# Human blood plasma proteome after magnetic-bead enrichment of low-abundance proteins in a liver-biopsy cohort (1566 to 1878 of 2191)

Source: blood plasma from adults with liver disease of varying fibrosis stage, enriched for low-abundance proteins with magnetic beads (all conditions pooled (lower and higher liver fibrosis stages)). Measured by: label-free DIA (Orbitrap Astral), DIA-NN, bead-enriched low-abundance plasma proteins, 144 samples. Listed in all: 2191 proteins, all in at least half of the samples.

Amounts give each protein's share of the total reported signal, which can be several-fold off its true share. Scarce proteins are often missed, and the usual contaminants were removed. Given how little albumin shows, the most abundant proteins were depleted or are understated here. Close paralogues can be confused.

rank	gene_name	accession	name	amount (ppm)	seen_in
1566	DDX5	P17844	Probable ATP-dependent RNA helicase DDX5	6	120/144
1567	LGALSL	Q3ZCW2	Galectin-related protein	6	119/144
1568	EBI3	Q14213	Interleukin-27 subunit beta	6	136/144
1569	ATP6V1B2	P21281	V-type proton ATPase subunit B, brain isoform	6	103/144
1570	NASP	P49321	Nuclear autoantigenic sperm protein	6	132/144
1571	GALNT16	Q8N428	Polypeptide N-acetylgalactosaminyltransferase 16	6	124/144
1572	RASA1	P20936	Ras GTPase-activating protein 1	6	114/144
1573	SERBP1	Q8NC51	SERPINE1 mRNA-binding protein 1	5.9	117/144
1574	CKM	P06732	Creatine kinase M-type	5.9	138/144
1575	RPS5	P46782	Small ribosomal subunit protein uS7	5.9	113/144
1576	SVEP1	Q4LDE5	Sushi, von Willebrand factor type A, EGF and pentraxin domain-containing protein 1	5.9	135/144
1577	HNRNPUL2	Q1KMD3	Heterogeneous nuclear ribonucleoprotein U-like protein 2	5.9	120/144
1578	PLCB3	Q01970	1-phosphatidylinositol 4,5-bisphosphate phosphodiesterase beta-3	5.9	129/144
1579	MAP4K4	O95819	Mitogen-activated protein kinase kinase kinase kinase 4	5.9	110/144
1580	BROX	Q5VW32	BRO1 domain-containing protein BROX	5.8	115/144
1581	NEO1	Q92859	Neogenin	5.8	117/144
1582	LY6G6F	Q5SQ64	Lymphocyte antigen 6 complex locus protein G6f	5.8	129/144
1583	RPL34	P49207	Large ribosomal subunit protein eL34	5.8	98/144
1584	UXS1	Q8NBZ7	UDP-glucuronic acid decarboxylase 1	5.8	127/144
1585	PGP	A6NDG6	Glycerol-3-phosphate phosphatase	5.8	138/144
1586	UBE2I	P63279	SUMO-conjugating enzyme UBC9	5.8	123/144
1587	CD84	Q9UIB8	SLAM family member 5	5.8	135/144
1588	CBL	P22681	E3 ubiquitin-protein ligase CBL	5.8	92/144
1589	IGHV7-4-1	A0A0J9YVY3	Immunoglobulin heavy variable 7-4-1	5.8	84/144
1590	PSIP1	O75475	PC4 and SFRS1-interacting protein	5.7	130/144
1591	FMNL1	O95466	Formin-like protein 1	5.7	103/144
1592	CAMK2G	Q13555	Calcium/calmodulin-dependent protein kinase type II subunit gamma	5.7	126/144
1593	TXNL1	O43396	Thioredoxin-like protein 1	5.7	132/144
1594	EIF3L	Q9Y262	Eukaryotic translation initiation factor 3 subunit L	5.7	133/144
1595	IGKV1D-8	A0A087WSZ0	Immunoglobulin kappa variable 1D-8	5.7	108/144
1596	FNBP1L	Q5T0N5	Formin-binding protein 1-like	5.7	99/144
1597	CHI3L1	P36222	Chitinase-3-like protein 1	5.7	122/144
1598	UGDH	O60701	UDP-glucose 6-dehydrogenase	5.6	93/144
1599	NAGLU	P54802	Alpha-N-acetylglucosaminidase	5.6	134/144
1600	ADD3	Q9UEY8	Gamma-adducin	5.6	123/144
1601	CCDC88B	A6NC98	Coiled-coil domain-containing protein 88B	5.6	88/144
1602	RNPS1	Q15287	RNA-binding protein with serine-rich domain 1	5.6	106/144
1603	RAB21	Q9UL25	Ras-related protein Rab-21	5.6	100/144
1604	LZIC	Q8WZA0	Protein LZIC	5.6	114/144
1605	CSE1L	P55060	Exportin-2	5.6	117/144
1606	MARS1	P56192	Methionine--tRNA ligase, cytoplasmic	5.6	98/144
1607	BCLAF1	Q9NYF8	Bcl-2-associated transcription factor 1	5.6	110/144
1608	FCHO2	Q0JRZ9	F-BAR domain only protein 2	5.5	128/144
1609	DCUN1D1	Q96GG9	DCN1-like protein 1	5.5	112/144
1610	ITGAM	P11215	Integrin alpha-M	5.5	136/144
1611	SUPT16H	Q9Y5B9	FACT complex subunit SPT16	5.5	99/144
1612	PCDH12	Q9NPG4	Protocadherin-12	5.5	144/144
1613	PDCD5	O14737	Programmed cell death protein 5	5.5	128/144
1614	PAFAH1B1	P43034	Platelet-activating factor acetylhydrolase IB subunit beta	5.5	126/144
1615	MMP19	Q99542	Matrix metalloproteinase-19	5.5	105/144
1616	TSPAN14	Q8NG11	Tetraspanin-14	5.5	78/144
1617	ARHGEF6	Q15052	Rho guanine nucleotide exchange factor 6	5.5	117/144
1618	PTPRA	P18433	Receptor-type tyrosine-protein phosphatase alpha	5.4	87/144
1619	HSPA6	P17066	Heat shock 70 kDa protein 6	5.4	83/144
1620	FBXO7	Q9Y3I1	F-box only protein 7	5.4	124/144
1621	LAMA5	O15230	Laminin subunit alpha-5	5.4	135/144
1622	ACTBL2	Q562R1	Beta-actin-like protein 2	5.4	106/144
1623	SH3KBP1	Q96B97	SH3 domain-containing kinase-binding protein 1	5.4	105/144
1624	GM2A	P17900	Ganglioside GM2 activator	5.4	114/144
1625	DENND4B	O75064	DENN domain-containing protein 4B	5.4	98/144
1626	EIF1	P41567	Eukaryotic translation initiation factor 1	5.4	82/144
1627	ADAM15	Q13444	Disintegrin and metalloproteinase domain-containing protein 15	5.4	105/144
1628	UGGT1	Q9NYU2	UDP-glucose:glycoprotein glucosyltransferase 1	5.4	105/144
1629	CD99	P14209	CD99 antigen	5.4	123/144
1630	TMSB4X	P62328	Thymosin beta-4	5.4	96/144
1631	GNAI3	P08754	Guanine nucleotide-binding protein G(i) subunit alpha-3	5.3	115/144
1632	PRPSAP2	O60256	Phosphoribosyl pyrophosphate synthase-associated protein 2	5.3	124/144
1633	PXK	Q7Z7A4	PX domain-containing protein kinase-like protein	5.3	101/144
1634	USP47	Q96K76	Ubiquitin carboxyl-terminal hydrolase 47	5.3	128/144
1635	MAPK14	Q16539	Mitogen-activated protein kinase 14	5.3	104/144
1636	HEXB	P07686	Beta-hexosaminidase subunit beta	5.3	127/144
1637	CYTH1	Q15438	Cytohesin-1	5.3	101/144
1638	PIK3R1	P27986	Phosphatidylinositol 3-kinase regulatory subunit alpha	5.3	119/144
1639	RTCA	O00442	RNA 3'-terminal phosphate cyclase	5.3	132/144
1640	CRYZ	Q08257	Quinone oxidoreductase	5.3	122/144
1641	CTPS1	P17812	CTP synthase 1	5.2	120/144
1642	ANGPTL2	Q9UKU9	Angiopoietin-related protein 2	5.2	135/144
1643	NCK2	O43639	Cytoplasmic protein NCK2	5.2	117/144
1644	VPS35	Q96QK1	Vacuolar protein sorting-associated protein 35	5.2	121/144
1645	DDI2	Q5TDH0	Protein DDI1 homolog 2	5.2	129/144
1646	PKLR	P30613	Pyruvate kinase PKLR	5.2	132/144
1647	EIF3H	O15372	Eukaryotic translation initiation factor 3 subunit H	5.2	105/144
1648	GSR	P00390	Glutathione reductase, mitochondrial	5.2	129/144
1649	APEH	P13798	Acylamino-acid-releasing enzyme	5.2	106/144
1650	SMOC1	Q9H4F8	SPARC-related modular calcium-binding protein 1	5.2	103/144
1651	SRRM2	Q9UQ35	Serine/arginine repetitive matrix protein 2	5.2	95/144
1652	MAP4	P27816	Microtubule-associated protein 4	5.2	127/144
1653	KIAA0513	O60268	Uncharacterized protein KIAA0513	5.2	113/144
1654	GDI1	P31150	Rab GDP dissociation inhibitor alpha	5.2	100/144
1655	MGLL	Q99685	Monoglyceride lipase	5.1	125/144
1656	RAD50	Q92878	DNA repair protein RAD50	5.1	102/144
1657	PKP1	Q13835	Plakophilin-1	5.1	123/144
1658	SRSF9	Q13242	Serine/arginine-rich splicing factor 9	5.1	114/144
1659	DCXR	Q7Z4W1	L-xylulose reductase	5.1	128/144
1660	PSMA3	P25788	Proteasome subunit alpha type-3	5.1	131/144
1661	PSD4	Q8NDX1	PH and SEC7 domain-containing protein 4	5.1	108/144
1662	AMY1B/AMY1C/AMY1A	P0DTE7	Alpha-amylase 1B	5	120/144
1663	PSAP	P07602	Prosaposin	5	125/144
1664	PSMC6	P62333	26S proteasome regulatory subunit 10B	5	116/144
1665	SMC2	O95347	Structural maintenance of chromosomes protein 2	5	125/144
1666	ERFE	Q4G0M1	Erythroferrone	5	113/144
1667	DKC1	O60832	H/ACA ribonucleoprotein complex subunit DKC1	5	121/144
1668	ARHGAP9	Q9BRR9	Rho GTPase-activating protein 9	5	89/144
1669	EDNRB	P24530	Endothelin receptor type B	5	103/144
1670	QARS1	P47897	Glutamine--tRNA ligase	5	108/144
1671	PRPF40A	O75400	Pre-mRNA-processing factor 40 homolog A	5	85/144
1672	RNF123	Q5XPI4	E3 ubiquitin-protein ligase RNF123	5	118/144
1673	CUL4A	Q13619	Cullin-4A	5	104/144
1674	ARRB1	P49407	Beta-arrestin-1	5	114/144
1675	NCKAP1	Q9Y2A7	Nck-associated protein 1	5	131/144
1676	PTBP2	Q9UKA9	Polypyrimidine tract-binding protein 2	4.9	116/144
1677	LSP1	P33241	Lymphocyte-specific protein 1	4.9	87/144
1678	FAM98B	Q52LJ0	Protein FAM98B	4.9	113/144
1679	RPL36	Q9Y3U8	Large ribosomal subunit protein eL36	4.9	107/144
1680	AOC3	Q16853	Amine oxidase [copper-containing] 3	4.9	119/144
1681	ANOS1	P23352	Anosmin-1	4.9	86/144
1682	EML4	Q9HC35	Echinoderm microtubule-associated protein-like 4	4.9	110/144
1683	DOCK11	Q5JSL3	Dedicator of cytokinesis protein 11	4.9	105/144
1684	ACAA1	P09110	3-ketoacyl-CoA thiolase, peroxisomal	4.9	114/144
1685	SSRP1	Q08945	FACT complex subunit SSRP1	4.8	95/144
1686	JPT2	Q9H910	Jupiter microtubule associated homolog 2	4.8	116/144
1687	PSMA6	P60900	Proteasome subunit alpha type-6	4.8	121/144
1688	SCGB3A2	Q96PL1	Secretoglobin family 3A member 2	4.8	116/144
1689	CLIP1	P30622	CAP-Gly domain-containing linker protein 1	4.8	105/144
1690	DNAJB4	Q9UDY4	DnaJ homolog subfamily B member 4	4.8	107/144
1691	ADH1C	P00326	Alcohol dehydrogenase 1C	4.8	113/144
1692	ZC3HAV1	Q7Z2W4	Zinc finger CCCH-type antiviral protein 1	4.8	98/144
1693	PTBP1	P26599	Polypyrimidine tract-binding protein 1	4.8	108/144
1694	PSMD6	Q15008	26S proteasome non-ATPase regulatory subunit 6	4.8	126/144
1695	CUTA	O60888	Protein CutA	4.8	112/144
1696	TCERG1	O14776	Transcription elongation regulator 1	4.8	118/144
1697	FUT8	Q9BYC5	Alpha-(1,6)-fucosyltransferase	4.8	124/144
1698	TSG101	Q99816	Tumor susceptibility gene 101 protein	4.8	116/144
1699	CRKL	P46109	Crk-like protein	4.7	117/144
1700	SMARCC2	Q8TAQ2	SWI/SNF complex subunit SMARCC2	4.7	94/144
1701	CAB39	Q9Y376	Calcium-binding protein 39	4.7	115/144
1702	CHST14	Q8NCH0	Carbohydrate sulfotransferase 14	4.7	121/144
1703	PDIA6	Q15084	Protein disulfide-isomerase A6	4.7	130/144
1704	CYBB	P04839	NADPH oxidase 2	4.7	124/144
1705	VPS13A	Q96RL7	Intermembrane lipid transfer protein VPS13A	4.7	119/144
1706	ACAT2	Q9BWD1	Acetyl-CoA acetyltransferase, cytosolic	4.7	123/144
1707	ALOX12	P18054	Polyunsaturated fatty acid lipoxygenase ALOX12	4.6	102/144
1708	PRKACA	P17612	cAMP-dependent protein kinase catalytic subunit alpha	4.6	106/144
1709	TCOF1	Q13428	Treacle protein	4.6	108/144
1710	FCGR3B	O75015	Low affinity immunoglobulin gamma Fc region receptor III-B	4.6	79/144
1711	TNFSF13	O75888	Tumor necrosis factor ligand superfamily member 13	4.6	112/144
1712	GIT2	Q14161	ARF GTPase-activating protein GIT2	4.6	95/144
1713	PI3	P19957	Elafin	4.6	108/144
1714	YWHAG	P61981	14-3-3 protein gamma	4.6	106/144
1715	GMIP	Q9P107	GEM-interacting protein	4.6	110/144
1716	DPEP2	Q9H4A9	Dipeptidase 2	4.6	127/144
1717	NPL	Q9BXD5	N-acetylneuraminate lyase	4.6	135/144
1718	MMP3	P08254	Stromelysin-1	4.6	106/144
1719	CASS4	Q9NQ75	Cas scaffolding protein family member 4	4.5	115/144
1720	NTS	P30990	Neurotensin/neuromedin N	4.5	109/144
1721	GRB2	P62993	Growth factor receptor-bound protein 2	4.5	125/144
1722	TAGLN	Q01995	Transgelin	4.5	137/144
1723	PYGB	P11216	Glycogen phosphorylase, brain form	4.5	120/144
1724	RRBP1	Q9P2E9	Ribosome-binding protein 1	4.5	135/144
1725	NRDC	O43847	Nardilysin	4.5	87/144
1726	CD74	P04233	HLA class II histocompatibility antigen gamma chain	4.5	107/144
1727	MXRA5	Q9NR99	Matrix-remodeling-associated protein 5	4.5	123/144
1728	PLIN3	O60664	Perilipin-3	4.5	128/144
1729	LGALS7	P47929	Galectin-7	4.5	108/144
1730	GLG1	Q92896	Golgi apparatus protein 1	4.5	108/144
1731	RPS17	P08708	Small ribosomal subunit protein eS17	4.5	105/144
1732	ARCN1	P48444	Coatomer subunit delta	4.5	114/144
1733	GNG11	P61952	Guanine nucleotide-binding protein G(I)/G(S)/G(O) subunit gamma-11	4.4	118/144
1734	PCBP2	Q15366	Poly(rC)-binding protein 2	4.4	111/144
1735	MAP1S	Q66K74	Microtubule-associated protein 1S	4.4	102/144
1736	VTA1	Q9NP79	Vacuolar protein sorting-associated protein VTA1 homolog	4.4	116/144
1737	HGS	O14964	Hepatocyte growth factor-regulated tyrosine kinase substrate	4.4	100/144
1738	RNPEP	Q9H4A4	Aminopeptidase B	4.4	130/144
1739	PREX1	Q8TCU6	Phosphatidylinositol 3,4,5-trisphosphate-dependent Rac exchanger 1 protein	4.4	114/144
1740	MAPK1	P28482	Mitogen-activated protein kinase 1	4.3	98/144
1741	PSMD10	O75832	26S proteasome non-ATPase regulatory subunit 10	4.3	113/144
1742	UBASH3B	Q8TF42	Ubiquitin-associated and SH3 domain-containing protein B	4.3	114/144
1743	SASH3	O75995	SAM and SH3 domain-containing protein 3	4.3	93/144
1744	EXOC7	Q9UPT5	Exocyst complex component 7	4.3	116/144
1745	PPP2R5A	Q15172	Serine/threonine-protein phosphatase 2A 56 kDa regulatory subunit alpha isoform	4.3	116/144
1746	XRCC1	P18887	DNA repair protein XRCC1	4.3	94/144
1747	PCNP	Q8WW12	PEST proteolytic signal-containing nuclear protein	4.3	123/144
1748	COPA	P53621	Coatomer subunit alpha	4.3	114/144
1749	MTSS1	O43312	Protein MTSS 1	4.3	105/144
1750	GAK	O14976	Cyclin-G-associated kinase	4.3	86/144
1751	BANF1	O75531	Barrier-to-autointegration factor	4.3	123/144
1752	UBE2Z	Q9H832	Ubiquitin-conjugating enzyme E2 Z	4.3	84/144
1753	TNFRSF12A	Q9NP84	Tumor necrosis factor receptor superfamily member 12A	4.3	81/144
1754	PRKCA	P17252	Protein kinase C alpha type	4.2	87/144
1755	NT5C2	P49902	Cytosolic purine 5'-nucleotidase	4.2	102/144
1756	ABR	Q12979	Active breakpoint cluster region-related protein	4.2	109/144
1757	NOP58	Q9Y2X3	Nucleolar protein 58	4.2	103/144
1758	RAB2A	P61019	Ras-related protein Rab-2A	4.2	97/144
1759	REG4	Q9BYZ8	Regenerating islet-derived protein 4	4.2	83/144
1760	CUL3	Q13618	Cullin-3	4.2	114/144
1761	SNRPGP15/SNRPG	A8MWD9	Putative small nuclear ribonucleoprotein G-like protein 15	4.2	87/144
1762	WBP2	Q969T9	WW domain-binding protein 2	4.2	110/144
1763	EIF4G3	O43432	Eukaryotic translation initiation factor 4 gamma 3	4.2	87/144
1764	RIN3	Q8TB24	Ras and Rab interactor 3	4.2	110/144
1765	HBQ1	P09105	Hemoglobin subunit theta-1	4.2	112/144
1766	CCDC93	Q567U6	Coiled-coil domain-containing protein 93	4.2	107/144
1767	ECE1	P42892	Endothelin-converting enzyme 1	4.2	92/144
1768	ACTR1A	P61163	Alpha-centractin	4.2	107/144
1769	HDAC1	Q13547	Histone deacetylase 1	4.2	86/144
1770	SRP54	P61011	Signal recognition particle subunit SRP54	4.1	87/144
1771	SAFB	Q15424	Scaffold attachment factor B1	4.1	103/144
1772	LANCL2	Q9NS86	LanC-like protein 2	4.1	112/144
1773	RAPGEF2	Q9Y4G8	Rap guanine nucleotide exchange factor 2	4.1	108/144
1774	NF2	P35240	Merlin	4.1	104/144
1775	NDST1	P52848	Bifunctional heparan sulfate N-deacetylase/N-sulfotransferase 1	4.1	132/144
1776	SF3B1	O75533	Splicing factor 3B subunit 1	4.1	94/144
1777	HSPA4	P34932	Heat shock 70 kDa protein 4	4.1	118/144
1778	DCAF8	Q5TAQ9	DDB1- and CUL4-associated factor 8	4.1	89/144
1779	RRAS	P10301	Ras-related protein R-Ras	4.1	130/144
1780	TMOD1	P28289	Tropomodulin-1	4.1	93/144
1781	PTRHD1	Q6GMV3	Putative peptidyl-tRNA hydrolase PTRHD1	4.1	112/144
1782	MICU1	Q9BPX6	Calcium uptake protein 1, mitochondrial	4.1	104/144
1783	TOP2B	Q02880	DNA topoisomerase 2-beta	4.1	105/144
1784	ERAP1	Q9NZ08	Endoplasmic reticulum aminopeptidase 1	4	123/144
1785	DOK3	Q7L591	Docking protein 3	4	114/144
1786	PSMB1	P20618	Proteasome subunit beta type-1	4	73/144
1787	LGMN	Q99538	Legumain	4	88/144
1788	SH3BGRL	O75368	Adapter SH3BGRL	4	114/144
1789	COL5A1	P20908	Collagen alpha-1(V) chain	4	91/144
1790	SEMA4B	Q9NPR2	Semaphorin-4B	4	81/144
1791	CHST13	Q8NET6	Carbohydrate sulfotransferase 13	4	101/144
1792	ARHGAP25	P42331	Rho GTPase-activating protein 25	4	100/144
1793	DOCK10	Q96BY6	Dedicator of cytokinesis protein 10	4	107/144
1794	EXOC1	Q9NV70	Exocyst complex component 1	4	96/144
1795	GAL	P22466	Galanin peptides	3.9	111/144
1796	KPNB1	Q14974	Importin subunit beta-1	3.9	125/144
1797	ATG3	Q9NT62	Ubiquitin-like-conjugating enzyme ATG3	3.9	106/144
1798	PFDN1	O60925	Prefoldin subunit 1	3.9	75/144
1799	PARVG	Q9HBI0	Gamma-parvin	3.9	98/144
1800	PLXNB1	O43157	Plexin-B1	3.9	139/144
1801	FAM107B	Q9H098	Protein FAM107B	3.9	113/144
1802	IL16	Q14005	Pro-interleukin-16	3.9	90/144
1803	HBZ	P02008	Hemoglobin subunit zeta	3.9	75/144
1804	HPD	P32754	4-hydroxyphenylpyruvate dioxygenase	3.9	86/144
1805	HBS1L	Q9Y450	HBS1-like protein	3.9	107/144
1806	ACE	P12821	Angiotensin-converting enzyme	3.8	112/144
1807	CTSZ	Q9UBR2	Cathepsin Z	3.8	130/144
1808	PIK3CB	P42338	Phosphatidylinositol 4,5-bisphosphate 3-kinase catalytic subunit beta isoform	3.8	99/144
1809	ARHGAP1	Q07960	Rho GTPase-activating protein 1	3.8	101/144
1810	RBM39	Q14498	RNA-binding protein 39	3.8	100/144
1811	EIF3G	O75821	Eukaryotic translation initiation factor 3 subunit G	3.8	109/144
1812	WASHC4	Q2M389	WASH complex subunit 4	3.8	97/144
1813	DHX15	O43143	ATP-dependent RNA helicase DHX15	3.8	133/144
1814	CD2AP	Q9Y5K6	CD2-associated protein	3.8	83/144
1815	CPNE1	Q99829	Copine-1	3.8	110/144
1816	PPP6R1	Q9UPN7	Serine/threonine-protein phosphatase 6 regulatory subunit 1	3.8	106/144
1817	EIF3K	Q9UBQ5	Eukaryotic translation initiation factor 3 subunit K	3.8	98/144
1818	NAPG	Q99747	Gamma-soluble NSF attachment protein	3.8	103/144
1819	YKT6	O15498	Synaptobrevin homolog YKT6	3.7	93/144
1820	LARP1	Q6PKG0	La-related protein 1	3.7	105/144
1821	RIGI	O95786	Antiviral innate immune response receptor RIG-I	3.7	104/144
1822	DYNC1H1	Q14204	Cytoplasmic dynein 1 heavy chain 1	3.7	123/144
1823	PSMD14	O00487	26S proteasome non-ATPase regulatory subunit 14	3.7	117/144
1824	NCAPG	Q9BPX3	Condensin complex subunit 3	3.7	105/144
1825	ETF1	P62495	Eukaryotic peptide chain release factor subunit 1	3.7	110/144
1826	COPS5	Q92905	COP9 signalosome complex subunit 5	3.7	106/144
1827	GBP2	P32456	Guanylate-binding protein 2	3.7	102/144
1828	AHSA1	O95433	Activator of 90 kDa heat shock protein ATPase homolog 1	3.7	100/144
1829	BTF3	P20290	Transcription factor BTF3	3.7	121/144
1830	EIF2B2	P49770	Translation initiation factor eIF2B subunit beta	3.7	114/144
1831	PPP6R3	Q5H9R7	Serine/threonine-protein phosphatase 6 regulatory subunit 3	3.6	118/144
1832	GPD1	P21695	Glycerol-3-phosphate dehydrogenase [NAD(+)], cytoplasmic	3.6	110/144
1833	DOCK5	Q9H7D0	Dedicator of cytokinesis protein 5	3.6	101/144
1834	GMPS	P49915	GMP synthase [glutamine-hydrolyzing]	3.6	108/144
1835	CTSF	Q9UBX1	Cathepsin F	3.6	122/144
1836	FDPS	P14324	Farnesyl pyrophosphate synthase	3.6	92/144
1837	UNC13D	Q70J99	Protein unc-13 homolog D	3.6	106/144
1838	MATR3	P43243	Matrin-3	3.6	112/144
1839	PDLIM7	Q9NR12	PDZ and LIM domain protein 7	3.6	105/144
1840	PTPRB	P23467	Receptor-type tyrosine-protein phosphatase beta	3.6	118/144
1841	IST1	P53990	IST1 homolog	3.6	101/144
1842	PDLIM5	Q96HC4	PDZ and LIM domain protein 5	3.5	110/144
1843	PGM2L1	Q6PCE3	Glucose 1,6-bisphosphate synthase	3.5	111/144
1844	ENG	P17813	Endoglin	3.5	114/144
1845	SELENOH	Q8IZQ5	Selenoprotein H	3.5	109/144
1846	CPA4	Q9UI42	Carboxypeptidase A4	3.5	91/144
1847	PITHD1	Q9GZP4	PITH domain-containing protein 1	3.5	96/144
1848	C2CD5	Q86YS7	C2 domain-containing protein 5	3.5	101/144
1849	ASAP2	O43150	Arf-GAP with SH3 domain, ANK repeat and PH domain-containing protein 2	3.5	97/144
1850	G3BP1	Q13283	Ras GTPase-activating protein-binding protein 1	3.5	112/144
1851	PPME1	Q9Y570	Protein phosphatase methylesterase 1	3.5	110/144
1852	CHORDC1	Q9UHD1	Cysteine and histidine-rich domain-containing protein 1	3.5	101/144
1853	MOB3A	Q96BX8	MOB kinase activator 3A	3.5	77/144
1854	IGBP1	P78318	Immunoglobulin-binding protein 1	3.5	102/144
1855	XPNPEP1	Q9NQW7	Xaa-Pro aminopeptidase 1	3.4	82/144
1856	GIT1	Q9Y2X7	ARF GTPase-activating protein GIT1	3.4	87/144
1857	VDAC3	Q9Y277	Non-selective voltage-gated ion channel VDAC3	3.4	89/144
1858	BID	P55957	BH3-interacting domain death agonist	3.4	111/144
1859	NUMB	P49757	Protein numb homolog	3.4	87/144
1860	PSMD9	O00233	26S proteasome non-ATPase regulatory subunit 9	3.4	101/144
1861	ITGA5	P08648	Integrin alpha-5	3.4	76/144
1862	GOLPH3	Q9H4A6	Golgi phosphoprotein 3	3.4	129/144
1863	GRIPAP1	Q4V328	GRIP1-associated protein 1	3.4	110/144
1864	PPA2	Q9H2U2	Inorganic pyrophosphatase 2, mitochondrial	3.4	81/144
1865	TOP1	P11387	DNA topoisomerase 1	3.4	93/144
1866	MDH2	P40926	Malate dehydrogenase, mitochondrial	3.4	108/144
1867	RASAL3	Q86YV0	RAS protein activator like-3	3.4	113/144
1868	SART3	Q15020	Spliceosome associated factor 3, U4/U6 recycling protein	3.4	100/144
1869	CYRIB	Q9NUQ9	CYFIP-related Rac1 interactor B	3.4	111/144
1870	LXN	Q9BS40	Latexin	3.4	99/144
1871	RPS15A	P62244	Small ribosomal subunit protein uS8	3.4	106/144
1872	PTPRF	P10586	Receptor-type tyrosine-protein phosphatase F	3.4	132/144
1873	QDPR	P09417	Dihydropteridine reductase	3.4	101/144
1874	PRRC1	Q96M27	Protein PRRC1	3.4	108/144
1875	FABP4	P15090	Fatty acid-binding protein, adipocyte	3.4	86/144
1876	PIP4K2C	Q8TBX8	Phosphatidylinositol 5-phosphate 4-kinase type-2 gamma	3.3	87/144
1877	TMED8	Q6PL24	Protein TMED8	3.3	96/144
1878	THBS3	P49746	Thrombospondin-3	3.3	77/144